SNRPD2 – Small nuclear ribonucleoprotein Sm D2, Felis catus [A0ABI8AJU5]

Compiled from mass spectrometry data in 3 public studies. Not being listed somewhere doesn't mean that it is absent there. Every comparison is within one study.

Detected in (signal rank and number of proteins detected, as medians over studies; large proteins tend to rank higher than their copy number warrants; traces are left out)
  oocytes: no. 800 of 3200 (1 study)
  blood serum: no. 770 of 1600 (1 study)
  renal cortex: no. 1100 of 2600 (1 study)
  renal medulla: no. 1500 of 2400 (1 study)